**Proteins co-immunoprecipitated with IFT140 from wild-type E11.5 mouse embryos, compared with a GFP control antibody**

IFT140 is a core subunit of the IFT-A complex, which is best known for retrograde transport in cilia and also includes WDR35 (IFT121). Lysates of wild-type E11.5 mouse embryos were immunoprecipitated with an IFT140 antibody or with a control GFP antibody.

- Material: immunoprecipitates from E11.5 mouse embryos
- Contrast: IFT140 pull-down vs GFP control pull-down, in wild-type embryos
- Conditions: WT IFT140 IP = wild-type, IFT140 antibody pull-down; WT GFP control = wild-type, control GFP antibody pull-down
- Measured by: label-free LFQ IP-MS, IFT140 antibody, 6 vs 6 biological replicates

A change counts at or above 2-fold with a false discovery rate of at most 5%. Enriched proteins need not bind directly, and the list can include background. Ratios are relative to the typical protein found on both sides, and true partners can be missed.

Of 1674 proteins compared, 45 were enriched.

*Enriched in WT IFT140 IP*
gene_name	protein	fold	replicates_agreeing	q
Wdr19	WD repeat-containing protein 19	690-fold	6/6	1e-08
Vta1	Vacuolar protein sorting-associated protein VTA1 homolog	680-fold	6/6	2e-07
Ift122	Intraflagellar transport protein 122 homolog	340-fold	6/6	6e-07
Chmp5	Charged multivesicular body protein 5	240-fold	6/6	1e-10
Eml4	Echinoderm microtubule-associated protein-like 4	160-fold	6/6	1e-10
Rtn4	Reticulon-4	120-fold	6/6	6e-09
Ttc21b	Tetratricopeptide repeat protein 21B	96-fold	6/6	1e-10
Eml1	Echinoderm microtubule-associated protein-like 1	91-fold	6/6	2e-11
Hsp90b1	Endoplasmin	89-fold	6/6	9e-08
Ift140	Intraflagellar transport protein 140 homolog	89-fold	6/6	3e-09
Cavin1	Caveolae-associated protein 1	71-fold	6/6	2e-05
Wdr35	WD repeat-containing protein 35	68-fold	6/6	1e-08
Cavin2	Caveolae-associated protein 2	66-fold	6/6	4e-08
Znrd2	Protein ZNRD2	44-fold	6/6	2e-07
Nudc	Nuclear migration protein nudC	31-fold	6/6	6e-09
Nploc4	Nuclear protein localization protein 4 homolog	24-fold	6/6	4e-05
Ufd1	Ubiquitin recognition factor in ER-associated degradation protein 1	15-fold	6/6	3e-06
Rmdn3	Regulator of microtubule dynamics protein 3	11-fold	6/6	2e-05
Hdgfl2	Hepatoma-derived growth factor-related protein 2	8.9-fold	6/6	6e-09
Dr1	Protein Dr1	8.2-fold	6/6	2e-08
Hdlbp	Vigilin	7.7-fold	6/6	2e-07
Asph	Aspartyl/asparaginyl beta-hydroxylase	7.4-fold	6/6	9e-06
Tpr	Nucleoprotein TPR	6.6-fold	6/6	0.006
Drap1	Dr1-associated corepressor	5.7-fold	6/6	0.0007
Snx29	Sorting nexin-29	5.3-fold	6/6	7e-05
Vcp	Transitional endoplasmic reticulum ATPase	3.1-fold	6/6	0.01
Dhrs4	Dehydrogenase/reductase SDR family member 4	3-fold	6/6	3e-05
Tubgcp3	Gamma-tubulin complex component 3	2.8-fold	6/6	0.005
Nedd1	Protein NEDD1	2.7-fold	4/4	0.002
Zscan2/Znf629	Zinc finger and SCAN domain-containing protein 2	2.7-fold	6/6	2e-05
Map1b	Microtubule-associated protein 1B	2.6-fold	6/6	1e-06
Arhgap29	Rho GTPase-activating protein 29	2.5-fold	6/6	0.002
Obsl1	Obscurin-like protein 1	2.5-fold	6/6	0.01
Tubgcp2	Gamma-tubulin complex component 2	2.4-fold	6/6	0.0003
Ddx21	Nucleolar RNA helicase 2	2.2-fold	6/6	5e-05
Rpl37a	Large ribosomal subunit protein eL43	2.1-fold	6/6	0.0001
Prkar2a	cAMP-dependent protein kinase type II-alpha regulatory subunit	2.1-fold	6/6	0.004
Hsd17b12	Very-long-chain 3-oxoacyl-CoA reductase	2-fold	6/6	0.0009
Snx33	Sorting nexin-33	2-fold	6/6	0.03

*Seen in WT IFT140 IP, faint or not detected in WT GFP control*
symbol	name	replicates_detected
Bltp3b	Bridge-like lipid transfer protein family member 3B	6/6
Ift43	Intraflagellar transport protein 43 homolog	6/6
Iftap	Intraflagellar transport-associated protein	6/6
Prc1	Protein regulator of cytokinesis 1	5/6
Fibp	Acidic fibroblast growth factor intracellular-binding protein	6/6
Mbip	MAP3K12-binding inhibitory protein 1	5/6

Every IFT-A subunit is recovered: the core subunits WDR19 (IFT144), IFT122 and IFT140, and the peripheral subunits WDR35, TTC21B (IFT139) and IFT43, together with IFTAP. The ESCRT-related proteins VTA1 and CHMP5 and the microtubule-associated EML1 and EML4 are also strongly enriched. This experiment does not show whether these are direct partners or bind the antibody.